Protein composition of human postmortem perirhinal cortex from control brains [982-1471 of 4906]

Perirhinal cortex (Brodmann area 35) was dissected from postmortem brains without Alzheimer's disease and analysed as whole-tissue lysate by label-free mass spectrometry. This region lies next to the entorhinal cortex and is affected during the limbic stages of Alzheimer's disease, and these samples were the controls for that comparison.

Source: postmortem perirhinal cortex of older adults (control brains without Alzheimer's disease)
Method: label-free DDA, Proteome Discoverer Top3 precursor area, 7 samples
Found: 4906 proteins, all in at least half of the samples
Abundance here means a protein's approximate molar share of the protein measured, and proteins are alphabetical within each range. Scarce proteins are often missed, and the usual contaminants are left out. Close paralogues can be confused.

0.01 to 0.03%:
Gene name	Protein id	Name
A2M	P01023	Alpha-2-macroglobulin
AASDHPPT	Q9NRN7	L-aminoadipate-semialdehyde dehydrogenase-phosphopantetheinyl transferase
ABHD16A	O95870	Phosphatidylserine lipase ABHD16A
ABI2	Q9NYB9	Abl interactor 2
ABLIM1	O14639	Actin-binding LIM protein 1
ACAA1	P09110	3-ketoacyl-CoA thiolase, peroxisomal
ACTN4	O43707	Alpha-actinin-4
ACTR10	Q9NZ32	Actin-related protein 10
ADAR	P55265	Double-stranded RNA-specific adenosine deaminase
AFDN	P55196	Afadin
AHCYL2	Q96HN2	Adenosylhomocysteinase 3
AHNAK	Q09666	Neuroblast differentiation-associated protein AHNAK
AMER2	Q8N7J2	APC membrane recruitment protein 2
ANKFY1	Q9P2R3	Rabankyrin-5
ANXA1	P04083	Annexin A1
ANXA4	P09525	Annexin A4
AP1M1	Q9BXS5	AP-1 complex subunit mu-1
APBA1	Q02410	Amyloid-beta A4 precursor protein-binding family A member 1
APEX1	P27695	DNA repair nuclease/redox regulator APEX1
APLP1	P51693	Amyloid beta precursor like protein 1
APP	P05067	Amyloid-beta precursor protein
ARHGEF12	Q9NZN5	Rho guanine nucleotide exchange factor 12
ARPC5L	Q9BPX5	Actin-related protein 2/3 complex subunit 5-like protein
ASAH1	Q13510	Acid ceramidase
ATP6V1G1	O75348	V-type proton ATPase subunit G 1
BAG6	P46379	Large proline-rich protein BAG6
BCAP31	P51572	B-cell receptor-associated protein 31
BCR	P11274	Breakpoint cluster region protein
BRI3BP	Q8WY22	BRI3-binding protein
C2CD4C	Q8TF44	C2 calcium-dependent domain-containing protein 4C
C2CD5	Q86YS7	C2 domain-containing protein 5
CA1	P00915	Carbonic anhydrase 1
CAD	P27708	Multifunctional protein CAD
CAMK4	Q16566	Calcium/calmodulin-dependent protein kinase type IV
CAPNS1	P04632	Calpain small subunit 1
CARMIL2	Q6F5E8	Capping protein, Arp2/3 and myosin-I linker protein 2
CARNS1	A5YM72	Carnosine synthase 1
CAVIN1	Q6NZI2	Caveolae-associated protein 1
CC2D1A	Q6P1N0	Coiled-coil and C2 domain-containing protein 1A
CCDC124	Q96CT7	Coiled-coil domain-containing protein 124
CCDC177	Q9NQR7	Coiled-coil domain-containing protein 177
CCDC6	Q16204	Coiled-coil domain-containing protein 6
CD47	Q08722	Leukocyte surface antigen CD47
CD55	P08174	Complement decay-accelerating factor
CHL1	O00533	Neural cell adhesion molecule L1-like protein
CLIP1	P30622	CAP-Gly domain-containing linker protein 1
CLPB	Q9H078	Mitochondrial disaggregase
CMBL	Q96DG6	Carboxymethylenebutenolidase homolog
CMPK1	P30085	UMP-CMP kinase
CNNM1	Q9NRU3	Metal transporter CNNM1
CNTN2	Q02246	Contactin-2
COA3	Q9Y2R0	Cytochrome c oxidase assembly factor 3 homolog, mitochondrial
COASY	Q13057	Bifunctional coenzyme A synthase
COL4A1	P02462	Collagen alpha-1(IV) chain
COL4A2	P08572	Collagen alpha-2(IV) chain
COPB2	P35606	Coatomer subunit beta'
COPS2	P61201	COP9 signalosome complex subunit 2
CPE	P16870	Carboxypeptidase E
CPLX1	O14810	Complexin-1
CPT1A	P50416	Carnitine O-palmitoyltransferase 1, liver isoform
CSE1L	P55060	Exportin-2
CSNK2A2	P19784	Casein kinase II subunit alpha'
CYB5R1	Q9UHQ9	NADH-cytochrome b5 reductase 1
CYFIP1	Q7L576	Cytoplasmic FMR1-interacting protein 1
DDX17	Q92841	Probable ATP-dependent RNA helicase DDX17
DDX39B	Q13838	Spliceosome RNA helicase DDX39B
DLG1	Q12959	Disks large homolog 1
DNAJA2	O60884	DnaJ homolog subfamily A member 2
DNAJA3	Q96EY1	DnaJ homolog subfamily A member 3, mitochondrial
DNAJB11	Q9UBS4	DnaJ homolog subfamily B member 11
DNAJB4	Q9UDY4	DnaJ homolog subfamily B member 4
DOCK10	Q96BY6	Dedicator of cytokinesis protein 10
DOCK3	Q8IZD9	Dedicator of cytokinesis protein 3
EARS2	Q5JPH6	Nondiscriminating glutamyl-tRNA synthetase EARS2, mitochondrial
ECHS1	P30084	Enoyl-CoA hydratase, mitochondrial
EIF2S1	P05198	Eukaryotic translation initiation factor 2 subunit 1
EIF3B	P55884	Eukaryotic translation initiation factor 3 subunit B
EIF3C	Q99613	Eukaryotic translation initiation factor 3 subunit C
EIF3D	O15371	Eukaryotic translation initiation factor 3 subunit D
EIF4A2	Q14240	Eukaryotic initiation factor 4A-II
EMD	P50402	Emerin
EPDR1	Q9UM22	Mammalian ependymin-related protein 1
EPHA4	P54764	Ephrin type-A receptor 4
EPM2AIP1	Q7L775	EPM2A-interacting protein 1
EPRS1	P07814	Bifunctional glutamate/proline--tRNA ligase
ERC2	O15083	ERC protein 2
ERMN	Q8TAM6	Ermin
ERP44	Q9BS26	Endoplasmic reticulum resident protein 44
ESYT2	A0FGR8	Extended synaptotagmin-2
ETFDH	Q16134	Electron transfer flavoprotein-ubiquinone oxidoreductase, mitochondrial
EXOC4	Q96A65	Exocyst complex component 4
FABP5	Q01469	Fatty acid-binding protein 5
FBXO41	Q8TF61	F-box only protein 41
FDPS	P14324	Farnesyl pyrophosphate synthase
FECH	P22830	Ferrochelatase, mitochondrial
FGG	P02679	Fibrinogen gamma chain
FKBP4	Q02790	Peptidyl-prolyl cis-trans isomerase FKBP4
FLNB	O75369	Filamin-B
FLNC	Q14315	Filamin-C
FSD1	Q9BTV5	Fibronectin type III and SPRY domain-containing protein 1
FXYD1	O00168	Phospholemman
GABARAPL1	Q9H0R8	Gamma-aminobutyric acid receptor-associated protein-like 1
GABBR1	Q9UBS5	Gamma-aminobutyric acid type B receptor subunit 1
GABBR2	O75899	Gamma-aminobutyric acid type B receptor subunit 2
GABRA1	P14867	Gamma-aminobutyric acid receptor subunit alpha-1
GAPVD1	Q14C86	GTPase-activating protein and VPS9 domain-containing protein 1
GCLC	P48506	Glutamate--cysteine ligase catalytic subunit
GLOD4	Q9HC38	Glyoxalase domain-containing protein 4
GNA11	P29992	Guanine nucleotide-binding protein subunit alpha-11
GNAS	Q5JWF2	Guanine nucleotide-binding protein G(s) subunit alpha isoforms XLas
GPD1L	Q8N335	Glycerol-3-phosphate dehydrogenase 1-like protein
GRK2	P25098	Beta-adrenergic receptor kinase 1
GSK3A	P49840	Glycogen synthase kinase-3 alpha
H2BC17	P23527	Histone H2B type 1-O
HARS1	P12081	Histidine--tRNA ligase, cytoplasmic
HDAC11	Q96DB2	Histone deacetylase 11
HDHD2	Q9H0R4	Haloacid dehalogenase-like hydrolase domain-containing protein 2
HEBP1	Q9NRV9	Heme-binding protein 1
HMOX2	P30519	Heme oxygenase 2
HNRNPH2	P55795	Heterogeneous nuclear ribonucleoprotein H2
HNRNPL	P14866	Heterogeneous nuclear ribonucleoprotein L
HOMER1	Q86YM7	Homer protein homolog 1
HP1BP3	Q5SSJ5	Heterochromatin protein 1-binding protein 3
HSD17B10	Q99714	3-hydroxyacyl-CoA dehydrogenase type-2
IGBP1	P78318	Immunoglobulin-binding protein 1
IGSF21	Q96ID5	Immunoglobulin superfamily member 21
IMPA1	P29218	Inositol monophosphatase 1
INF2	Q27J81	Inverted formin-2
IPO7	O95373	Importin-7
IRGQ	Q8WZA9	Immunity-related GTPase family Q protein
ITPKA	P23677	Inositol-trisphosphate 3-kinase A
ITSN2	Q9NZM3	Intersectin-2
IVD	P26440	Isovaleryl-CoA dehydrogenase, mitochondrial
KCNAB2	Q13303	Voltage-gated potassium channel subunit beta-2
KCNQ2	O43526	Potassium voltage-gated channel subfamily KQT member 2
KGD4	P82909	Alpha-ketoglutarate dehydrogenase component 4
KIAA1217	Q5T5P2	Sickle tail protein homolog
KIF5B	P33176	Kinesin-1 heavy chain
KLC1	Q07866	Kinesin light chain 1
LAMP1	P11279	Lysosome-associated membrane glycoprotein 1
LARP1	Q6PKG0	La-related protein 1
LARS1	Q9P2J5	Leucine--tRNA ligase, cytoplasmic
LHPP	Q9H008	Phospholysine phosphohistidine inorganic pyrophosphate phosphatase
LIN7A	O14910	Protein lin-7 homolog A
LIN7C	Q9NUP9	Protein lin-7 homolog C
LMO7	Q8WWI1	LIM domain only protein 7
LTA4H	P09960	Leukotriene A-4 hydrolase
MAP2K4	P45985	Dual specificity mitogen-activated protein kinase kinase 4
MAPK8IP3	Q9UPT6	C-Jun-amino-terminal kinase-interacting protein 3
MAT2B	Q9NZL9	Methionine adenosyltransferase 2 subunit beta
MCAM	P43121	Cell surface glycoprotein MUC18
MCCC1	Q96RQ3	Methylcrotonoyl-CoA carboxylase subunit alpha, mitochondrial
ME2	P23368	NAD-dependent malic enzyme, mitochondrial
MFF	Q9GZY8	Mitochondrial fission factor
MLC1	Q15049	Membrane protein MLC1
MPC2	O95563	Mitochondrial pyruvate carrier 2
MPST	P25325	3-mercaptopyruvate sulfurtransferase
MROH1	Q8NDA8	Maestro heat-like repeat-containing protein family member 1
MT-ND4	P03905	NADH-ubiquinone oxidoreductase chain 4
MTOR	P42345	Serine/threonine-protein kinase mTOR
MVP	Q14764	Major vault protein
MYEF2	Q9P2K5	Myelin expression factor 2
MYH11	P35749	Myosin-11
MYL12A	P19105	Myosin regulatory light chain 12A
MYO1D	O94832	Unconventional myosin-Id
NDRG1	Q92597	Protein NDRG1
NDUFA6	P56556	NADH dehydrogenase [ubiquinone] 1 alpha subcomplex subunit 6
NDUFA8	P51970	NADH dehydrogenase [ubiquinone] 1 alpha subcomplex subunit 8
NDUFB11	Q9NX14	NADH dehydrogenase [ubiquinone] 1 beta subcomplex subunit 11, mitochondrial
NECAB1	Q8N987	N-terminal EF-hand calcium-binding protein 1
NID1	P14543	Nidogen-1
NIT2	Q9NQR4	Omega-amidase NIT2
NT5DC3	Q86UY8	5'-nucleotidase domain-containing protein 3
NTRK2	Q16620	BDNF/NT-3 growth factors receptor
NUCB1	Q02818	Nucleobindin-1
NUDCD3	Q8IVD9	NudC domain-containing protein 3
NUMBL	Q9Y6R0	Numb-like protein
OGA	O60502	Protein O-GlcNAcase
OGT	O15294	UDP-N-acetylglucosamine--peptide N-acetylglucosaminyltransferase 110 kDa subunit
OPALIN	Q96PE5	Opalin
OPTN	Q96CV9	Optineurin
OSBP	P22059	Oxysterol-binding protein 1
PAK1	Q13153	Serine/threonine-protein kinase PAK 1
PALS2	Q9NZW5	Protein PALS2
PDAP1	Q13442	28 kDa heat- and acid-stable phosphoprotein
PDE1B	Q01064	Dual specificity calcium/calmodulin-dependent 3',5'-cyclic nucleotide phosphodiesterase 1B
PDIA4	P13667	Protein disulfide-isomerase A4
PEPD	P12955	Xaa-Pro dipeptidase
PEX11B	O96011	Peroxisomal membrane protein 11B
PFAS	O15067	Phosphoribosylformylglycinamidine synthase
PGAM5	Q96HS1	Serine/threonine-protein phosphatase PGAM5, mitochondrial
PHYHIPL	Q96FC7	Phytanoyl-CoA hydroxylase-interacting protein-like
PICALM	Q13492	Phosphatidylinositol-binding clathrin assembly protein
PIP4K2C	Q8TBX8	Phosphatidylinositol 5-phosphate 4-kinase type-2 gamma
PIP5K1C	O60331	Phosphatidylinositol 4-phosphate 5-kinase type-1 gamma
PKP4	Q99569	Plakophilin-4
PLCD1	P51178	1-phosphatidylinositol 4,5-bisphosphate phosphodiesterase delta-1
PLCG1	P19174	1-phosphatidylinositol 4,5-bisphosphate phosphodiesterase gamma-1
PLPBP	O94903	Pyridoxal phosphate homeostasis protein
PLPP3	O14495	Phospholipid phosphatase 3
PLTP	P55058	Phospholipid transfer protein
PMPCA	Q10713	Mitochondrial-processing peptidase subunit alpha
PNPLA6	Q8IY17	Patatin-like phospholipase domain-containing protein 6
POLB	P06746	DNA polymerase beta
POR	P16435	NADPH--cytochrome P450 reductase
PPFIA4	O75335	Liprin-alpha-4
PPM1A	P35813	Protein phosphatase 1A
PPM1E	Q8WY54	Protein phosphatase 1E
PPP2R5D	Q14738	Serine/threonine-protein phosphatase 2A 56 kDa regulatory subunit delta isoform
PREP	P48147	Prolyl endopeptidase
PREPL	Q4J6C6	Prolyl endopeptidase-like
PRKACA	P17612	cAMP-dependent protein kinase catalytic subunit alpha
PRKAR1A	P10644	cAMP-dependent protein kinase type I-alpha regulatory subunit
PRKCB	P05771	Protein kinase C beta type
PRKCE	Q02156	Protein kinase C epsilon type
PRR36	Q9H6K5	Proline-rich protein 36
PRRT3	Q5FWE3	Proline-rich transmembrane protein 3
PSMB5	P28074	Proteasome subunit beta type-5
PSMC3	P17980	26S proteasome regulatory subunit 6A
PSMD1	Q99460	26S proteasome non-ATPase regulatory subunit 1
PSMD2	Q13200	26S proteasome non-ATPase regulatory subunit 2
PSMD3	O43242	26S proteasome non-ATPase regulatory subunit 3
PSMD7	P51665	26S proteasome non-ATPase regulatory subunit 7
PSPC1	Q8WXF1	Paraspeckle component 1
PTDSS2	Q9BVG9	Phosphatidylserine synthase 2
PTGES2	Q9H7Z7	Prostaglandin E synthase 2
PTPRF	P10586	Receptor-type tyrosine-protein phosphatase F
PTPRN	Q16849	Receptor-type tyrosine-protein phosphatase-like N
PURB	Q96QR8	Transcriptional regulator protein Pur-beta
RAB11A	P62491	Ras-related protein Rab-11A
RAB11B	Q15907	Ras-related protein Rab-11B
RAB11FIP5	Q9BXF6	Rab11 family-interacting protein 5
RAB5A	P20339	Ras-related protein Rab-5A
RAB5C	P51148	Ras-related protein Rab-5C
RAB8B	Q92930	Ras-related protein Rab-8B
RABEP1	Q15276	Rab GTPase-binding effector protein 1
RABGGTA	Q92696	Geranylgeranyl transferase type-2 subunit alpha
RACK1	P63244	Small ribosomal subunit protein RACK1
RAP1GAP	P47736	Rap1 GTPase-activating protein 1
RASGRF2	O14827	Ras-specific guanine nucleotide-releasing factor 2
RELCH	Q9P260	RAB11-binding protein RELCH
RHOG	P84095	Rho-related GTP-binding protein RhoG
RHOT1	Q8IXI2	Mitochondrial Rho GTPase 1
RIC8A	Q9NPQ8	Chaperone Ric-8A
RILPL1	Q5EBL4	RILP-like protein 1
RMDN3	Q96TC7	Regulator of microtubule dynamics protein 3
ROGDI	Q9GZN7	Protein rogdi homolog
RPL24	P83731	Large ribosomal subunit protein eL24
RPL36	Q9Y3U8	Large ribosomal subunit protein eL36
RPL37	P61927	Large ribosomal subunit protein eL37
RPL6	Q02878	Large ribosomal subunit protein eL6
RPN1	P04843	Dolichyl-diphosphooligosaccharide--protein glycosyltransferase subunit 1
RPS15A	P62244	Small ribosomal subunit protein uS8
RTCB	Q9Y3I0	RNA-splicing ligase RtcB homolog
RTRAF	Q9Y224	RNA transcription, translation and transport factor protein
SACM1L	Q9NTJ5	Phosphatidylinositol-3-phosphatase SAC1
SARS2	Q9NP81	Serine--tRNA ligase, mitochondrial
SCAI	Q8N9R8	Protein SCAI
SCAMP3	O14828	Secretory carrier-associated membrane protein 3
SDHB	P21912	Succinate dehydrogenase [ubiquinone] iron-sulfur subunit, mitochondrial
SEC13	P55735	Protein SEC13 homolog
SEPTIN6	Q14141	Septin-6
SERPINA3	P01011	Alpha-1-antichymotrypsin
SFXN5	Q8TD22	Sideroflexin-5
SGSM1	Q2NKQ1	Small G protein signaling modulator 1
SH3GLB1	Q9Y371	Endophilin-B1
SHMT2	P34897	Serine hydroxymethyltransferase, mitochondrial
SLC25A25	Q6KCM7	Mitochondrial adenyl nucleotide antiporter SLC25A25
SLC2A1	P11166	Solute carrier family 2, facilitated glucose transporter member 1
SLC6A17	Q9H1V8	Sodium-dependent neutral amino acid transporter SLC6A17
SLC7A5	Q01650	Large neutral amino acids transporter small subunit 1
SMAP1	Q8IYB5	Stromal membrane-associated protein 1
SNPH	O15079	Syntaphilin
SNX1	Q13596	Sorting nexin-1
SNX27	Q96L92	Sorting nexin-27
SNX4	O95219	Sorting nexin-4
SORBS2	O94875	Sorbin and SH3 domain-containing protein 2
SORD	Q00796	Sorbitol dehydrogenase
SRSF6	Q13247	Serine/arginine-rich splicing factor 6
ST13	P50502	Hsc70-interacting protein
STK32C	Q86UX6	Serine/threonine-protein kinase 32C
STOML2	Q9UJZ1	Stomatin-like protein 2, mitochondrial
STX12	Q86Y82	Syntaxin-12
SUB1	P53999	Activated RNA polymerase II transcriptional coactivator p15
SUCLG1	P53597	Succinate--CoA ligase [ADP/GDP-forming] subunit alpha, mitochondrial
SULT4A1	Q9BR01	Sulfotransferase 4A1
SVIP	Q8NHG7	Small VCP/p97-interacting protein
SYNM	O15061	Synemin
SYTL4	Q96C24	Synaptotagmin-like protein 4
TAOK1	Q7L7X3	Serine/threonine-protein kinase TAO1
TARS1	P26639	Threonine--tRNA ligase 1, cytoplasmic
TBC1D17	Q9HA65	TBC1 domain family member 17
TECR	Q9NZ01	Very-long-chain enoyl-CoA reductase
TMEM205	Q6UW68	Transmembrane protein 205
TMEM65	Q6PI78	Transmembrane protein 65
TOM1	O60784	Target of Myb1 membrane trafficking protein
TOMM20	Q15388	Mitochondrial import receptor subunit TOM20 homolog
TPR	P12270	Nucleoprotein TPR
TRIM2	Q9C040	Tripartite motif-containing protein 2
TRIM28	Q13263	Transcription intermediary factor 1-beta
TRIM3	O75382	Tripartite motif-containing protein 3
TST	Q16762	Thiosulfate sulfurtransferase
TUBG1	P23258	Tubulin gamma-1 chain
TXNL1	O43396	Thioredoxin-like protein 1
TXNRD1	Q16881	Thioredoxin reductase 1, cytoplasmic
UBE2D3	P61077	Ubiquitin-conjugating enzyme E2 D3
UBE2M	P61081	NEDD8-conjugating enzyme Ubc12
UBE2Z	Q9H832	Ubiquitin-conjugating enzyme E2 Z
UBXN1	Q04323	UBX domain-containing protein 1
UGGT1	Q9NYU2	UDP-glucose:glycoprotein glucosyltransferase 1
USO1	O60763	General vesicular transport factor p115
VPS45	Q9NRW7	Vacuolar protein sorting-associated protein 45
VPS51	Q9UID3	Vacuolar protein sorting-associated protein 51 homolog
WDR13	Q9H1Z4	WD repeat-containing protein 13
WWOX	Q9NZC7	WW domain-containing oxidoreductase

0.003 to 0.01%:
Symbol	Accession	Protein name
ACADVL	P49748	Very long-chain specific acyl-CoA dehydrogenase, mitochondrial
ACBD5	Q5T8D3	Acyl-CoA-binding domain-containing protein 5
ACO1	P21399	Cytoplasmic aconitate hydratase
ACOT13	Q9NPJ3	Acyl-coenzyme A thioesterase 13
ACYP2	P14621	Acylphosphatase-2
ADCYAP1R1	P41586	Pituitary adenylate cyclase-activating polypeptide type I receptor
AGPAT5	Q9NUQ2	1-acyl-sn-glycerol-3-phosphate acyltransferase epsilon
APOA4	P06727	Apolipoprotein A-IV
APOL2	Q9BQE5	Apolipoprotein L2
APOO	Q9BUR5	MICOS complex subunit MIC26
APPL1	Q9UKG1	DCC-interacting protein 13-alpha
APRT	P07741	Adenine phosphoribosyltransferase
ARCN1	P48444	Coatomer subunit delta
ARHGAP35	Q9NRY4	Rho GTPase-activating protein 35
ASRGL1	Q7L266	Isoaspartyl peptidase/L-asparaginase
ATAD3A	Q9NVI7	ATPase family AAA domain-containing protein 3A
BPHL	Q86WA6	Serine hydrolase BPHL
BRK1	Q8WUW1	Protein BRICK1
C1orf198	Q9H425	Uncharacterized protein C1orf198
CACNA1E	Q15878	Voltage-dependent R-type calcium channel subunit alpha-1E
CAMKK1	Q8N5S9	Calcium/calmodulin-dependent protein kinase kinase 1
CAMKK2	Q96RR4	Calcium/calmodulin-dependent protein kinase kinase 2
CD44	P16070	CD44 antigen
CDC42	P60953	Cell division control protein 42 homolog
CHCHD7	Q9BUK0	Coiled-coil-helix-coiled-coil-helix domain-containing protein 7
CMTM4	Q8IZR5	CKLF-like MARVEL transmembrane domain-containing protein 4
CNKSR2	Q8WXI2	Connector enhancer of kinase suppressor of ras 2
COL6A2	P12110	Collagen alpha-2(VI) chain
COPB1	P53618	Coatomer subunit beta
COPS7A	Q9UBW8	COP9 signalosome complex subunit 7a
CPNE1	Q99829	Copine-1
CPT2	P23786	Carnitine O-palmitoyltransferase 2, mitochondrial
CRKL	P46109	Crk-like protein
CRTAC1	Q9NQ79	Cartilage acidic protein 1
CTSB	P07858	Cathepsin B
DAAM1	Q9Y4D1	Disheveled-associated activator of morphogenesis 1
DCTN4	Q9UJW0	Dynactin subunit 4
DIRAS2	Q96HU8	GTP-binding protein Di-Ras2
DLGAP3	O95886	Disks large-associated protein 3
DNPH1	O43598	5-hydroxymethyl-dUMP N-hydrolase
DPP3	Q9NY33	Dipeptidyl peptidase 3
EIF2S2	P20042	Eukaryotic translation initiation factor 2 subunit 2
EIF4G2	P78344	Eukaryotic translation initiation factor 4 gamma 2
EIF5	P55010	Eukaryotic translation initiation factor 5
ELOB	Q15370	Elongin-B
EVL	Q9UI08	Ena/VASP-like protein
FAF2	Q96CS3	FAS-associated factor 2
FAM171A2	A8MVW0	Protein FAM171A2
FAM81A	Q8TBF8	Protein FAM81A
FDXR	P22570	NADPH:adrenodoxin oxidoreductase, mitochondrial
FIBP	O43427	Acidic fibroblast growth factor intracellular-binding protein
FKBP8	Q14318	Peptidyl-prolyl cis-trans isomerase FKBP8
FMN2	Q9NZ56	Formin-2
GABRG2	P18507	Gamma-aminobutyric acid receptor subunit gamma-2
GCLM	P48507	Glutamate--cysteine ligase regulatory subunit
GDAP1L1	Q96MZ0	Ganglioside-induced differentiation-associated protein 1-like 1
GFRA2	O00451	GDNF family receptor alpha-2
GK	P32189	Glycerol kinase
GLG1	Q92896	Golgi apparatus protein 1
GNG12	Q9UBI6	Guanine nucleotide-binding protein G(I)/G(S)/G(O) subunit gamma-12
GPM6B	Q13491	Neuronal membrane glycoprotein M6-b
GPR158	Q5T848	Metabotropic glycine receptor
H1-4	P10412	Histone H1.4
H2AJ	Q9BTM1	Histone H2A.J
HDLBP	Q00341	Vigilin
HIP1	O00291	Huntingtin-interacting protein 1
HNRNPDL	O14979	Heterogeneous nuclear ribonucleoprotein D-like
HNRNPH3	P31942	Heterogeneous nuclear ribonucleoprotein H3
HPCAL4	Q9UM19	Hippocalcin-like protein 4
HSD17B12	Q53GQ0	Very-long-chain 3-oxoacyl-CoA reductase
HSDL1	Q3SXM5	Inactive hydroxysteroid dehydrogenase-like protein 1
HYCC2	Q8IXS8	Hyccin 2
JPT1	Q9UK76	Jupiter microtubule associated homolog 1
LMAN1	P49257	Protein ERGIC-53
LRPAP1	P30533	Alpha-2-macroglobulin receptor-associated protein
LYRM9	A8MSI8	LYR motif-containing protein 9
MAPRE1	Q15691	Microtubule-associated protein RP/EB family member 1
MECR	Q9BV79	Enoyl-[acyl-carrier-protein] reductase, mitochondrial
METTL26	Q96S19	Methyltransferase-like 26
MICAL1	Q8TDZ2	[F-actin]-monooxygenase MICAL1
MICAL3	Q7RTP6	[F-actin]-monooxygenase MICAL3
MOBP	Q13875	Myelin-associated oligodendrocyte basic protein
MON2	Q7Z3U7	Protein MON2 homolog
MT-ND5	P03915	NADH-ubiquinone oxidoreductase chain 5
MTARC2	Q969Z3	Mitochondrial amidoxime reducing component 2
MYCBP2	O75592	E3 ubiquitin-protein ligase MYCBP2
MYO6	Q9UM54	Unconventional myosin-VI
NBAS	A2RRP1	NBAS subunit of NRZ tethering complex
NDUFA11	Q86Y39	NADH dehydrogenase [ubiquinone] 1 alpha subcomplex subunit 11
NDUFB6	O95139	NADH dehydrogenase [ubiquinone] 1 beta subcomplex subunit 6
NDUFV2	P19404	NADH dehydrogenase [ubiquinone] flavoprotein 2, mitochondrial
NEBL	O76041	Nebulette
NECAP1	Q8NC96	Adaptin ear-binding coat-associated protein 1
NECTIN1	Q15223	Nectin-1
NF1	P21359	Neurofibromin
NHERF2	Q15599	Na(+)/H(+) exchange regulatory cofactor NHE-RF2
NUDC	Q9Y266	Nuclear migration protein nudC
PA2G4	Q9UQ80	Proliferation-associated protein 2G4
PABPC1	P11940	Polyadenylate-binding protein 1
PCCB	P05166	Propionyl-CoA carboxylase beta chain, mitochondrial
PDE12	Q6L8Q7	2',5'-phosphodiesterase 12
PDIA6	Q15084	Protein disulfide-isomerase A6
PDPK1	O15530	3-phosphoinositide-dependent protein kinase 1
PEX5L	Q8IYB4	PEX5-related protein
PFKFB2	O60825	6-phosphofructo-2-kinase/fructose-2,6-bisphosphatase 2
PGAM2	P15259	Phosphoglycerate mutase 2
PITPNA	Q00169	Phosphatidylinositol transfer protein alpha isoform
PLCD3	Q8N3E9	1-phosphatidylinositol 4,5-bisphosphate phosphodiesterase delta-3
PLS3	P13797	Plastin-3
PLXNB1	O43157	Plexin-B1
PPP1R12A	O14974	Protein phosphatase 1 regulatory subunit 12A
PRDX1	Q06830	Peroxiredoxin-1
PREX1	Q8TCU6	Phosphatidylinositol 3,4,5-trisphosphate-dependent Rac exchanger 1 protein
PRMT5	O14744	Protein arginine N-methyltransferase 5
PSD	A5PKW4	PH and SEC7 domain-containing protein 1
PSMD8	P48556	26S proteasome non-ATPase regulatory subunit 8
PSMF1	Q92530	Proteasome inhibitor PI31 subunit
PTPN1	P18031	Tyrosine-protein phosphatase non-receptor type 1
PTPRA	P18433	Receptor-type tyrosine-protein phosphatase alpha
PTPRD	P23468	Receptor-type tyrosine-protein phosphatase delta
QARS1	P47897	Glutamine--tRNA ligase
RAB3GAP2	Q9H2M9	Rab3 GTPase-activating protein non-catalytic subunit
RAB6A	P20340	Ras-related protein Rab-6A
RAB6B	Q9NRW1	Ras-related protein Rab-6B
RABAC1	Q9UI14	Prenylated Rab acceptor protein 1
RABGAP1	Q9Y3P9	Rab GTPase-activating protein 1
RABL6	Q3YEC7	Rab-like protein 6
RBMX	P38159	RNA-binding motif protein, X chromosome
RGN	Q15493	Regucalcin
RPL12	P30050	Large ribosomal subunit protein uL11
RPL22	P35268	Large ribosomal subunit protein eL22
RPL27	P61353	Large ribosomal subunit protein eL27
RPS11	P62280	Small ribosomal subunit protein uS17
RPS26	P62854	Small ribosomal subunit protein eS26
RTN4RL2	Q86UN3	Reticulon-4 receptor-like 2
SCARB2	Q14108	Lysosome membrane protein 2
SCCPDH	Q8NBX0	Saccharopine dehydrogenase-like oxidoreductase
SCN2B	O60939	Sodium channel regulatory subunit beta-2
SET	Q01105	Protein SET
SHISA7	A6NL88	Protein shisa-7
SHTN1	A0MZ66	Shootin-1
SKP1	P63208	S-phase kinase-associated protein 1
SLC30A9	Q6PML9	Proton-coupled zinc antiporter SLC30A9, mitochondrial
SLC6A1	P30531	Sodium- and chloride-dependent GABA transporter 1
SLC6A7	Q99884	Sodium-dependent proline transporter
SMC1A	Q14683	Structural maintenance of chromosomes protein 1A
SNRNP70	P08621	U1 small nuclear ribonucleoprotein 70 kDa
SNX12	Q9UMY4	Sorting nexin-12
SNX2	O60749	Sorting nexin-2
SNX30	Q5VWJ9	Sorting nexin-30
SNX6	Q9UNH7	Sorting nexin-6
SPARCL1	Q14515	SPARC-like protein 1
SRA1	Q9HD15	Steroid receptor RNA activator 1
SRGAP2	O75044	SLIT-ROBO Rho GTPase-activating protein 2
SRM	P19623	Spermidine synthase
TBC1D9B	Q66K14	TBC1 domain family member 9B
TBCC	Q15814	Tubulin-specific chaperone C
TCEA1	P23193	Transcription elongation factor A protein 1
TFE3	P19532	Transcription factor E3
THOP1	P52888	Thimet oligopeptidase
TIMM50	Q3ZCQ8	Mitochondrial import inner membrane translocase subunit TIM50
TPM1	P09493	Tropomyosin alpha-1 chain
TSG101	Q99816	Tumor susceptibility gene 101 protein
UBE2D2	P62837	Ubiquitin-conjugating enzyme E2 D2
UFC1	Q9Y3C8	Ubiquitin-fold modifier-conjugating enzyme 1
USP7	Q93009	Ubiquitin carboxyl-terminal hydrolase 7
VPS50	Q96JG6	Syndetin
VPS52	Q8N1B4	Vacuolar protein sorting-associated protein 52 homolog
VPS53	Q5VIR6	Vacuolar protein sorting-associated protein 53 homolog
WDR44	Q5JSH3	WD repeat-containing protein 44
WDR48	Q8TAF3	WD repeat-containing protein 48
WNK1	Q9H4A3	Serine/threonine-protein kinase WNK1
XRCC5	P13010	X-ray repair cross-complementing protein 5
YKT6	O15498	Synaptobrevin homolog YKT6
ZC2HC1A	Q96GY0	Zinc finger C2HC domain-containing protein 1A